== Protein levels in mouse sciatic nerve neuromas from low-pain animals compared with uninjured sciatic nerve ==

Cutting the mouse sciatic nerve without allowing reconnection leads to a neuroma, a bulb of disorganized regenerating axons, Schwann cells, fibroblasts and immune cells at the cut end. It can drive spontaneous and touch-evoked pain. Neuromas were collected 8–10 weeks after transection from mice that flicked the limb in response to fewer than 70% of pokes to the neuroma (low-pain) and compared with uninjured sciatic nerves. Both sexes were included.

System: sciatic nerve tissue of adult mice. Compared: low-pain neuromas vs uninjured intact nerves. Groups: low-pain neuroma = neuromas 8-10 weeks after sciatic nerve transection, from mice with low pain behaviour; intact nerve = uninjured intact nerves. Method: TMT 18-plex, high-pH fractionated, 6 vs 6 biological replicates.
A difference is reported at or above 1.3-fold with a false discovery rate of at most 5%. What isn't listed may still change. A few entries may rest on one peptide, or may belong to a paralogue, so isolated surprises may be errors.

Of 4922 proteins compared, 22 were higher and 35 lower in “low-pain neuroma” than in “intact nerve”.

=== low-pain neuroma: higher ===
Emid1 (EMI domain-containing protein 1): 1.7x, 6/6 agree; Cd68 (Macrosialin): 1.6x, 6/6 agree; Tenm3 (Teneurin-3): 1.5x, 6/6 agree; P2rx4 (P2X purinoceptor 4): 1.4x, 6/6 agree; Hmga1 (High mobility group protein HMG-I/HMG-Y): 1.4x, 6/6 agree; C3ar1 (C3a anaphylatoxin chemotactic receptor): 1.4x, 6/6 agree; Gap43 (Neuromodulin): 1.4x, 6/6 agree; Mcpt4 (Mast cell protease 4): 1.4x, 6/6 agree; Apoe (Apolipoprotein E): 1.4x, 6/6 agree; Gpnmb (Transmembrane glycoprotein NMB): 1.4x, 6/6 agree; S100a9 (Protein S100-A9): 1.4x, 6/6 agree; S100a4 (Protein S100-A4): 1.4x, 6/6 agree.
H1-1 (Histone H1.1): 1.4x, 6/6 agree; H3c1 (Histone H3.1): 1.4x, 6/6 agree; Col28a1 (Collagen alpha-1(XXVIII) chain): 1.3x, 6/6 agree; Epx (Eosinophil peroxidase): 1.3x, 6/6 agree; Was (Actin nucleation-promoting factor WAS): 1.3x, 6/6 agree; Gfap (Glial fibrillary acidic protein): 1.3x, 6/6 agree; Mamdc2 (MAM domain-containing protein 2): 1.3x, 6/6 agree; Cxxc1 (CXXC-type zinc finger protein 1): 1.3x, 6/6 agree; Morf4l2 (Mortality factor 4-like protein 2): 1.3x, 6/6 agree; S100a8 (Protein S100-A8): 1.3x, 6/6 agree.

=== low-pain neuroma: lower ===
Ppp1r1c (Protein phosphatase 1 regulatory subunit 1C): 1.7x, 6/6 agree; Vsnl1 (Visinin-like protein 1): 1.6x, 6/6 agree; Ankrd24 (Ankyrin repeat domain-containing protein 24): 1.6x, 6/6 agree; Pmp2 (Myelin P2 protein): 1.6x, 6/6 agree; Pcp4 (Calmodulin regulator protein PCP4): 1.5x, 6/6 agree; S100a13 (Protein S100-A13): 1.5x, 6/6 agree; Tuba4a (Tubulin alpha-4A chain): 1.5x, 6/6 agree; S100b (Protein S100-B): 1.5x, 6/6 agree; Pcp4l1 (Purkinje cell protein 4-like protein 1): 1.4x, 6/6 agree.
Nefh (Neurofilament heavy polypeptide): 1.4x, 6/6 agree; Calb2 (Calretinin): 1.4x, 6/6 agree; Nefl (Neurofilament light polypeptide): 1.4x, 6/6 agree; Fat2 (Protocadherin Fat 2): 1.4x, 6/6 agree; Gprin1 (G protein-regulated inducer of neurite outgrowth 1): 1.4x, 6/6 agree; Atp5me (ATP synthase F(0) complex subunit e, mitochondrial): 1.4x, 6/6 agree; Cenatac (Centrosomal AT-AC splicing factor): 1.4x, 6/6 agree; Nefm (Neurofilament medium polypeptide): 1.4x, 6/6 agree; Vat1l (Synaptic vesicle membrane protein VAT-1 homolog-like): 1.4x, 6/6 agree.
Capn7 (Calpain-7): 1.4x, 6/6 agree; Mbp (Myelin basic protein): 1.4x, 6/6 agree; Calb1 (Calbindin): 1.4x, 6/6 agree; Dctn3 (Dynactin subunit 3): 1.3x, 6/6 agree; Them5 (Acyl-coenzyme A thioesterase THEM5): 1.3x, 6/6 agree; Bola2 (BolA-like protein 2): 1.3x, 6/6 agree; Dusp15 (Dual specificity protein phosphatase 15): 1.3x, 6/6 agree; Fgf1 (Fibroblast growth factor 1): 1.3x, 6/6 agree; Fis1 (Mitochondrial fission 1 protein): 1.3x, 6/6 agree.
Pcgf6 (Polycomb group RING finger protein 6): 1.3x, 6/6 agree; Cfap251 (Cilia- and flagella-associated protein 251): 1.3x, 6/6 agree; Map7d2 (MAP7 domain-containing protein 2): 1.3x, 6/6 agree; Oxr1 (Oxidation resistance protein 1): 1.3x, 6/6 agree; Cyb5r2 (NADH-cytochrome b5 reductase 2): 1.3x, 6/6 agree; Tubb4a (Tubulin beta-4A chain): 1.3x, 6/6 agree; Prph (Peripherin): 1.3x, 6/6 agree; Prepl (Prolyl endopeptidase-like): 1.3x, 6/6 agree.

Myelin and Schwann cell proteins (MBP, myelin P2, S100B) and all three neurofilament chains are lower in the neuroma. The macrophage markers CD68, GPNMB and APOE, the regeneration-associated protein GAP43 and mast cell protease 4 are higher, consistent with less compact myelinated axon and more immune infiltrate. Reporter-ion TMT quantification compresses ratios, so the true differences are probably larger than the folds suggest.